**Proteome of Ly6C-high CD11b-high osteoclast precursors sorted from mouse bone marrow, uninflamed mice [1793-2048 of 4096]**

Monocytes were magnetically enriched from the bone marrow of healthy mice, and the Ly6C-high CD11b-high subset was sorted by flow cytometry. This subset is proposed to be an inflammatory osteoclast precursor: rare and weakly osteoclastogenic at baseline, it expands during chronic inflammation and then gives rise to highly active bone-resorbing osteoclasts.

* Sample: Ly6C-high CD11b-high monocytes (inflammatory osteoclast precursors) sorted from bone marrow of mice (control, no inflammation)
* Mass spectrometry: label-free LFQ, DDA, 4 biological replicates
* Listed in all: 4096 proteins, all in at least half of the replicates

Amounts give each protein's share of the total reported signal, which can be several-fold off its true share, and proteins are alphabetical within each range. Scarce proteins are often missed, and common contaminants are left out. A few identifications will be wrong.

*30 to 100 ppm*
{"gene name": "9930111J21Rik1", "protein name": "RIKEN cDNA 9930111J21 gene 1"}
{"gene name": "Abhd11", "protein name": "sn-1-specific diacylglycerol lipase ABHD11"}
{"gene name": "Abr", "protein name": "Active breakpoint cluster region-related protein"}
{"gene name": "Acaca", "protein name": "Acetyl-CoA carboxylase 1"}
{"gene name": "Acap2", "protein name": "Arf-GAP with coiled-coil, ANK repeat and PH domain-containing protein 2"}
{"gene name": "Acat2", "protein name": "Acetyl-CoA acetyltransferase, cytosolic"}
{"gene name": "Acp1", "protein name": "Low molecular weight phosphotyrosine protein phosphatase"}
{"gene name": "Ada", "protein name": "Adenosine deaminase"}
{"gene name": "Adk", "protein name": "Adenosine kinase"}
{"gene name": "Adpgk", "protein name": "ADP-dependent glucokinase"}
{"gene name": "Aff2", "protein name": "AF4/FMR2 family member 2"}
{"gene name": "Akap8", "protein name": "A-kinase anchor protein 8"}
{"gene name": "Amdhd2", "protein name": "N-acetylglucosamine-6-phosphate deacetylase"}
{"gene name": "Ampd3", "protein name": "AMP deaminase 3"}
{"gene name": "App", "protein name": "Amyloid-beta precursor protein"}
{"gene name": "Arfgap2", "protein name": "ADP-ribosylation factor GTPase-activating protein 2"}
{"gene name": "Arhgef10l", "protein name": "Rho guanine nucleotide exchange factor 10-like protein"}
{"gene name": "Arid3a", "protein name": "AT-rich interactive domain-containing protein 3A"}
{"gene name": "Arrb2", "protein name": "Beta-arrestin-2"}
{"gene name": "Asl", "protein name": "Argininosuccinate lyase"}
{"gene name": "Asrgl1", "protein name": "Isoaspartyl peptidase/L-asparaginase"}
{"gene name": "Atad3a", "protein name": "ATPase family AAA domain-containing protein 3A"}
{"gene name": "Atg3", "protein name": "Ubiquitin-like-conjugating enzyme ATG3"}
{"gene name": "Atp6v0c", "protein name": "V-type proton ATPase 16 kDa proteolipid subunit c"}
{"gene name": "Bacc1", "protein name": "BPTF-associated chromatin complex component 1"}
{"gene name": "Bax", "protein name": "Apoptosis regulator BAX"}
{"gene name": "Bin3", "protein name": "Bridging integrator 3"}
{"gene name": "Bphl", "protein name": "Serine hydrolase BPHL"}
{"gene name": "Bpnt1", "protein name": "3'(2'),5'-bisphosphate nucleotidase 1"}
{"gene name": "Brd2", "protein name": "Bromodomain-containing protein 2"}
{"gene name": "Brd4", "protein name": "Bromodomain-containing protein 4"}
{"gene name": "Bri3bp", "protein name": "BRI3-binding protein"}
{"gene name": "Camkk2", "protein name": "Calcium/calmodulin-dependent protein kinase kinase 2"}
{"gene name": "Cbx1", "protein name": "Chromobox protein homolog 1"}
{"gene name": "Cc2d1b", "protein name": "Coiled-coil and C2 domain-containing protein 1B"}
{"gene name": "Ccdc12", "protein name": "Coiled-coil domain-containing protein 12"}
{"gene name": "Cd2ap", "protein name": "CD2-associated protein"}
{"gene name": "Cdc40", "protein name": "Pre-mRNA-processing factor 17"}
{"gene name": "Cdk11b", "protein name": "Cyclin-dependent kinase 11B"}
{"gene name": "Chmp1b1", "protein name": "Charged multivesicular body protein 1B1"}
{"gene name": "Cisd2", "protein name": "CDGSH iron-sulfur domain-containing protein 2"}
{"gene name": "Clasp1", "protein name": "CLIP-associating protein 1"}
{"gene name": "Clasp2", "protein name": "CLIP-associating protein 2"}
{"gene name": "Clec7a", "protein name": "C-type lectin domain family 7 member A"}
{"gene name": "Clptm1", "protein name": "Putative lipid scramblase CLPTM1"}
{"gene name": "Colgalt1", "protein name": "Procollagen galactosyltransferase 1"}
{"gene name": "Cops5", "protein name": "COP9 signalosome complex subunit 5"}
{"gene name": "Cops6", "protein name": "COP9 signalosome complex subunit 6"}
{"gene name": "Cox17", "protein name": "Cytochrome c oxidase copper chaperone"}
{"gene name": "Csnk1a1", "protein name": "Casein kinase I isoform alpha"}
{"gene name": "Cst3", "protein name": "Cystatin-C"}
{"gene name": "Ctdp1", "protein name": "RNA polymerase II subunit A C-terminal domain phosphatase"}
{"gene name": "Cwc22", "protein name": "Pre-mRNA-splicing factor CWC22 homolog"}
{"gene name": "Cyp4f3", "protein name": "Cytochrome P450 4F3"}
{"gene name": "Cyth4", "protein name": "Cytohesin-4"}
{"gene name": "D8Ertd738e", "protein name": "Leydig cell tumor 10 kDa protein homolog"}
{"gene name": "Dcaf11", "protein name": "DDB1- and CUL4-associated factor 11"}
{"gene name": "Dctn3", "protein name": "Dynactin subunit 3"}
{"gene name": "Dcun1d1", "protein name": "DCN1-like protein 1"}
{"gene name": "Def6", "protein name": "Differentially expressed in FDCP 6"}
{"gene name": "Dhrs4", "protein name": "Dehydrogenase/reductase SDR family member 4"}
{"gene name": "Diaph2", "protein name": "Protein diaphanous homolog 2"}
{"gene name": "Dido1", "protein name": "Death-inducer obliterator 1"}
{"gene name": "Dis3", "protein name": "Exosome complex exonuclease RRP44"}
{"gene name": "Dpf2", "protein name": "Zinc finger protein ubi-d4"}
{"gene name": "Dpm1", "protein name": "Dolichol-phosphate mannosyltransferase subunit 1"}
{"gene name": "Dpp9", "protein name": "Dipeptidyl peptidase 9"}
{"gene name": "Dr1", "protein name": "Protein Dr1"}
{"gene name": "Dtx3l", "protein name": "E3 ubiquitin-protein ligase DTX3L"}
{"gene name": "Dtymk", "protein name": "Thymidylate kinase"}
{"gene name": "Ebna1bp2", "protein name": "Probable rRNA-processing protein EBP2"}
{"gene name": "Ebp", "protein name": "3-beta-hydroxysteroid-Delta(8),Delta(7)-isomerase"}
{"gene name": "Eea1", "protein name": "Early endosome antigen 1"}
{"gene name": "Eefsec", "protein name": "Selenocysteine-specific elongation factor"}
{"gene name": "Ehbp1l1", "protein name": "EH domain-binding protein 1-like protein 1"}
{"gene name": "Eif4ebp2", "protein name": "Eukaryotic translation initiation factor 4E-binding protein 2"}
{"gene name": "Eloa", "protein name": "Elongin-A"}
{"gene name": "Epb41", "protein name": "Protein 4.1"}
{"gene name": "Erlin2", "protein name": "Erlin-2"}
{"gene name": "Fam76b", "protein name": "Protein FAM76B"}
{"gene name": "Fcgr2", "protein name": "Low affinity immunoglobulin gamma Fc region receptor II"}
{"gene name": "Fgd3", "protein name": "FYVE, RhoGEF and PH domain-containing protein 3"}
{"gene name": "Fip1l1", "protein name": "Pre-mRNA 3'-end-processing factor FIP1"}
{"gene name": "Fli1", "protein name": "Friend leukemia integration 1 transcription factor"}
{"gene name": "Fxyd5", "protein name": "FXYD domain-containing ion transport regulator 5"}
{"gene name": "Gabarap/Gabarapl1", "protein name": "Gamma-aminobutyric acid receptor-associated protein"}
{"gene name": "Galk1", "protein name": "Galactokinase"}
{"gene name": "Gar1", "protein name": "H/ACA ribonucleoprotein complex subunit 1"}
{"gene name": "Gatd1", "protein name": "Glutamine amidotransferase-like class 1 domain-containing protein 1"}
{"gene name": "Gdi1", "protein name": "Rab GDP dissociation inhibitor alpha"}
{"gene name": "Gga1", "protein name": "ADP-ribosylation factor-binding protein GGA1"}
{"gene name": "Glrx5", "protein name": "Glutaredoxin-related protein 5, mitochondrial"}
{"gene name": "Gmpr2", "protein name": "GMP reductase 2"}
{"gene name": "Gna13", "protein name": "Guanine nucleotide-binding protein subunit alpha-13"}
{"gene name": "Golga5", "protein name": "Golgin subfamily A member 5"}
{"gene name": "Got1", "protein name": "Aspartate aminotransferase, cytoplasmic"}
{"gene name": "Gpd1l", "protein name": "Glycerol-3-phosphate dehydrogenase 1-like protein"}
{"gene name": "Gps1", "protein name": "COP9 signalosome complex subunit 1"}
{"gene name": "Gtpbp4", "protein name": "GTP-binding protein 4"}
{"gene name": "H6pd", "protein name": "GDH/6PGL endoplasmic bifunctional protein"}
{"gene name": "Hdgfl2", "protein name": "Hepatoma-derived growth factor-related protein 2"}
{"gene name": "Hmgb3", "protein name": "High mobility group protein B3"}
{"gene name": "Hspbp1", "protein name": "Hsp70-binding protein 1"}
{"gene name": "Htra2", "protein name": "Serine protease HTRA2, mitochondrial"}
{"gene name": "Ighg2c", "protein name": "Ig gamma-2A chain C region secreted form"}
{"gene name": "Ints7", "protein name": "Integrator complex subunit 7"}
{"gene name": "Isoc2a", "protein name": "Isochorismatase domain-containing protein 2A"}
{"gene name": "Itga5", "protein name": "Integrin alpha-5"}
{"gene name": "Itpa", "protein name": "Inosine triphosphate pyrophosphatase"}
{"gene name": "Itsn2", "protein name": "Intersectin-2"}
{"gene name": "Jak1", "protein name": "Tyrosine-protein kinase JAK1"}
{"gene name": "Kctd12b", "protein name": "Potassium channel tetramerisation domain containing 12b"}
{"gene name": "Kgd4", "protein name": "Alpha-ketoglutarate dehydrogenase component 4"}
{"gene name": "Kif4", "protein name": "Chromosome-associated kinesin KIF4"}
{"gene name": "Klra2", "protein name": "Killer cell lectin-like receptor 2"}
{"gene name": "Lipe", "protein name": "Hormone-sensitive lipase"}
{"gene name": "Lpxn", "protein name": "Leupaxin"}
{"gene name": "Map2k2", "protein name": "Dual specificity mitogen-activated protein kinase kinase 2"}
{"gene name": "Mavs", "protein name": "Mitochondrial antiviral-signaling protein"}
{"gene name": "Mbd3", "protein name": "Methyl-CpG-binding domain protein 3"}
{"gene name": "Mecr", "protein name": "Enoyl-[acyl-carrier-protein] reductase, mitochondrial"}
{"gene name": "Metap1", "protein name": "Methionine aminopeptidase 1"}
{"gene name": "Mfsd1", "protein name": "Lysosomal dipeptide transporter MFSD1"}
{"gene name": "Mrto4", "protein name": "mRNA turnover protein 4 homolog"}
{"gene name": "Mtap", "protein name": "S-methyl-5'-thioadenosine phosphorylase"}
{"gene name": "Mtmr3", "protein name": "Phosphatidylinositol-3,5-bisphosphate 3-phosphatase MTMR3"}
{"gene name": "Myg1", "protein name": "MYG1 exonuclease"}
{"gene name": "Naaa", "protein name": "N-acylethanolamine-hydrolyzing acid amidase"}
{"gene name": "Napsa", "protein name": "Napsin-A"}
{"gene name": "Naxe", "protein name": "NAD(P)H-hydrate epimerase"}
{"gene name": "Ncstn", "protein name": "Nicastrin"}
{"gene name": "Ndufa5", "protein name": "NADH dehydrogenase [ubiquinone] 1 alpha subcomplex subunit 5"}
{"gene name": "Ndufa6", "protein name": "NADH dehydrogenase [ubiquinone] 1 alpha subcomplex subunit 6"}
{"gene name": "Ndufb11", "protein name": "NADH dehydrogenase [ubiquinone] 1 beta subcomplex subunit 11, mitochondrial"}
{"gene name": "Ndufb3", "protein name": "NADH dehydrogenase [ubiquinone] 1 beta subcomplex subunit 3"}
{"gene name": "Ndufb9", "protein name": "NADH dehydrogenase [ubiquinone] 1 beta subcomplex subunit 9"}
{"gene name": "Ndufv2", "protein name": "NADH dehydrogenase [ubiquinone] flavoprotein 2, mitochondrial"}
{"gene name": "Nek9", "protein name": "Serine/threonine-protein kinase Nek9"}
{"gene name": "Nfam1", "protein name": "NFAT activation molecule 1"}
{"gene name": "Nhp2", "protein name": "H/ACA ribonucleoprotein complex subunit 2"}
{"gene name": "Nipsnap3b", "protein name": "Protein NipSnap homolog 3B"}
{"gene name": "Nmi", "protein name": "N-myc-interactor"}
{"gene name": "Nop2", "protein name": "28S rRNA (cytosine-C(5))-methyltransferase"}
{"gene name": "Nptn", "protein name": "Neuroplastin"}
{"gene name": "Nras", "protein name": "GTPase NRas"}
{"gene name": "Nub1", "protein name": "NEDD8 ultimate buster 1"}
{"gene name": "Oas3", "protein name": "2'-5'-oligoadenylate synthase 3"}
{"gene name": "Ostc", "protein name": "Oligosaccharyltransferase complex subunit OSTC"}
{"gene name": "Pafah1b2", "protein name": "Platelet-activating factor acetylhydrolase IB subunit alpha2"}
{"gene name": "Pbdc1", "protein name": "Protein PBDC1"}
{"gene name": "Pbrm1", "protein name": "Protein polybromo-1"}
{"gene name": "Pdcd11", "protein name": "Protein RRP5 homolog"}
{"gene name": "Pdcl3", "protein name": "Phosducin-like protein 3"}
{"gene name": "Pes1", "protein name": "Pescadillo homolog"}
{"gene name": "Pfdn1", "protein name": "Prefoldin subunit 1"}
{"gene name": "Pik3cg", "protein name": "Phosphatidylinositol 4,5-bisphosphate 3-kinase catalytic subunit gamma isoform"}
{"gene name": "Pitpnb", "protein name": "Phosphatidylinositol transfer protein beta isoform"}
{"gene name": "Pmpca", "protein name": "Mitochondrial-processing peptidase subunit alpha"}
{"gene name": "Ppp1cb", "protein name": "Serine/threonine-protein phosphatase PP1-beta catalytic subunit"}
{"gene name": "Ppp1r2", "protein name": "Protein phosphatase inhibitor 2"}
{"gene name": "Ppp1r8", "protein name": "Nuclear inhibitor of protein phosphatase 1"}
{"gene name": "Ppp2r1b", "protein name": "Serine/threonine-protein phosphatase 2A 65 kDa regulatory subunit A beta isoform"}
{"gene name": "Ppp2r5d", "protein name": "Serine/threonine-protein phosphatase 2A 56 kDa regulatory subunit"}
{"gene name": "Ppp4r3a", "protein name": "Serine/threonine-protein phosphatase 4 regulatory subunit 3A"}
{"gene name": "Prcp", "protein name": "Lysosomal Pro-X carboxypeptidase"}
{"gene name": "Preb", "protein name": "Guanine nucleotide-exchange factor SEC12"}
{"gene name": "Prpsap1", "protein name": "Phosphoribosyl pyrophosphate synthase-associated protein 1"}
{"gene name": "Psme3ip1", "protein name": "PSME3-interacting protein"}
{"gene name": "Psph", "protein name": "Phosphoserine phosphatase"}
{"gene name": "Ptp4a2", "protein name": "Protein tyrosine phosphatase type IVA 2"}
{"gene name": "Ptprj", "protein name": "Receptor-type tyrosine-protein phosphatase eta"}
{"gene name": "Ptpro", "protein name": "Receptor-type tyrosine-protein phosphatase O"}
{"gene name": "Pum2", "protein name": "Pumilio homolog 2"}
{"gene name": "Pum3", "protein name": "Pumilio homolog 3"}
{"gene name": "Pvalb", "protein name": "Parvalbumin alpha"}
{"gene name": "Rab31", "protein name": "Ras-related protein Rab-31"}
{"gene name": "Rap1gds1", "protein name": "Rap1 GTPase-GDP dissociation stimulator 1"}
{"gene name": "Rbbp5", "protein name": "Retinoblastoma-binding protein 5"}
{"gene name": "Rbm15", "protein name": "RNA-binding protein 15"}
{"gene name": "Rbm17", "protein name": "Splicing factor 45"}
{"gene name": "Rela", "protein name": "Transcription factor p65"}
{"gene name": "Rheb", "protein name": "GTP-binding protein Rheb"}
{"gene name": "Rnaseh2c", "protein name": "Ribonuclease H2 subunit C"}
{"gene name": "Rnf123", "protein name": "E3 ubiquitin-protein ligase RNF123"}
{"gene name": "Rnmt", "protein name": "mRNA cap guanine-N(7) methyltransferase"}
{"gene name": "Rnps1", "protein name": "RNA-binding protein with serine-rich domain 1"}
{"gene name": "Rrp1b", "protein name": "Ribosomal RNA processing protein 1 homolog B"}
{"gene name": "Rtf2", "protein name": "Replication termination factor 2"}
{"gene name": "Rttn", "protein name": "Rotatin"}
{"gene name": "Runx1", "protein name": "Runt-related transcription factor 1"}
{"gene name": "Scaf11", "protein name": "SR-related CTD-associated factor 11"}
{"gene name": "Sdhc", "protein name": "Succinate dehydrogenase cytochrome b560 subunit, mitochondrial"}
{"gene name": "Seh1l", "protein name": "Nucleoporin SEH1"}
{"gene name": "Sf3b6", "protein name": "Splicing factor 3B subunit 6"}
{"gene name": "Sgta", "protein name": "Small glutamine-rich tetratricopeptide repeat-containing protein alpha"}
{"gene name": "Shc1", "protein name": "SHC-transforming protein 1"}
{"gene name": "Sipa1", "protein name": "Signal-induced proliferation-associated protein 1"}
{"gene name": "Sirt7", "protein name": "NAD-dependent protein deacetylase sirtuin-7"}
{"gene name": "Skic8", "protein name": "Superkiller complex protein 8"}
{"gene name": "Slirp", "protein name": "SRA stem-loop-interacting RNA-binding protein, mitochondrial"}
{"gene name": "Smarcb1", "protein name": "SWI/SNF-related matrix-associated actin-dependent regulator of chromatin subfamily B member 1"}
{"gene name": "Smpd4", "protein name": "Sphingomyelin phosphodiesterase 4"}
{"gene name": "Snap29", "protein name": "Synaptosomal-associated protein 29"}
{"gene name": "Snx18", "protein name": "Sorting nexin-18"}
{"gene name": "Snx6", "protein name": "Sorting nexin-6"}
{"gene name": "Sort1", "protein name": "Sortilin"}
{"gene name": "Spg7", "protein name": "Mitochondrial inner membrane m-AAA protease component paraplegin"}
{"gene name": "Sptlc1", "protein name": "Serine palmitoyltransferase 1"}
{"gene name": "Srpk1", "protein name": "SRSF protein kinase 1"}
{"gene name": "Srpra", "protein name": "Signal recognition particle receptor subunit alpha"}
{"gene name": "Srsf10", "protein name": "Serine/arginine-rich splicing factor 10"}
{"gene name": "Srsf9", "protein name": "Serine/arginine-rich splicing factor 9"}
{"gene name": "Stk24", "protein name": "Serine/threonine-protein kinase 24"}
{"gene name": "Sun1", "protein name": "SUN domain-containing protein 1"}
{"gene name": "Syf2", "protein name": "Pre-mRNA-splicing factor SYF2"}
{"gene name": "Synj1", "protein name": "Synaptojanin-1"}
{"gene name": "Taf15", "protein name": "TAF15 RNA polymerase II, TATA box binding protein (TBP)-associated factor"}
{"gene name": "Tarbp1", "protein name": "tRNA (guanosine(18)-2'-O)-methyltransferase TARBP1"}
{"gene name": "Tbc1d13", "protein name": "TBC1 domain family member 13"}
{"gene name": "Tbcd", "protein name": "Tubulin-specific chaperone D"}
{"gene name": "Tbl2", "protein name": "Transducin beta-like protein 2"}
{"gene name": "Tfeb", "protein name": "Transcription factor EB"}
{"gene name": "Thoc6", "protein name": "THO complex subunit 6 homolog"}
{"gene name": "Thop1", "protein name": "Thimet oligopeptidase"}
{"gene name": "Tmco1", "protein name": "Calcium load-activated calcium channel"}
{"gene name": "Tmed7", "protein name": "Transmembrane emp24 domain-containing protein 7"}
{"gene name": "Tmt1a", "protein name": "Methyltransferase like 7A1"}
{"gene name": "Tns3", "protein name": "Tensin-3"}
{"gene name": "Tollip", "protein name": "Toll-interacting protein"}
{"gene name": "Tpp1", "protein name": "Tripeptidyl-peptidase 1"}
{"gene name": "Trmt112", "protein name": "Multifunctional methyltransferase subunit TRM112-like protein"}
{"gene name": "Tspan14", "protein name": "Tetraspanin-14"}
{"gene name": "Tubb2a/Tubb2b", "protein name": "Tubulin beta-2A chain"}
{"gene name": "Txlna", "protein name": "Alpha-taxilin"}
{"gene name": "Uba6", "protein name": "Ubiquitin-like modifier-activating enzyme 6"}
{"gene name": "Ubr5", "protein name": "E3 ubiquitin-protein ligase UBR5"}
{"gene name": "Ubxn1", "protein name": "UBX domain-containing protein 1"}
{"gene name": "Ufd1", "protein name": "Ubiquitin recognition factor in ER-associated degradation protein 1"}
{"gene name": "Ufl1", "protein name": "E3 UFM1-protein ligase 1"}
{"gene name": "Unc13d", "protein name": "Protein unc-13 homolog D"}
{"gene name": "Uqcr10", "protein name": "Cytochrome b-c1 complex subunit 9"}
{"gene name": "Urod", "protein name": "Uroporphyrinogen decarboxylase"}
{"gene name": "Usp47", "protein name": "Ubiquitin carboxyl-terminal hydrolase 47"}
{"gene name": "Usp8", "protein name": "Ubiquitin carboxyl-terminal hydrolase 8"}
{"gene name": "Vac14", "protein name": "Protein VAC14 homolog"}
{"gene name": "Vcpip1", "protein name": "Deubiquitinating protein VCPIP1"}
{"gene name": "Vps25", "protein name": "Vacuolar protein-sorting-associated protein 25"}
{"gene name": "Vps4a", "protein name": "Vacuolar protein sorting-associated protein 4A"}
{"gene name": "Vps51", "protein name": "Vacuolar protein sorting-associated protein 51 homolog"}
{"gene name": "Vta1", "protein name": "Vacuolar protein sorting-associated protein VTA1 homolog"}
{"gene name": "Wdr43", "protein name": "WD repeat-containing protein 43"}
{"gene name": "Wdr77", "protein name": "Methylosome protein WDR77"}
{"gene name": "Ybx3", "protein name": "Y-box-binding protein 3"}
{"gene name": "Ythdf2", "protein name": "YTH domain-containing family protein 2"}
{"gene name": "Zcchc8", "protein name": "Zinc finger CCHC domain-containing protein 8"}
{"gene name": "Znf207", "protein name": "BUB3-interacting and GLEBS motif-containing protein ZNF207"}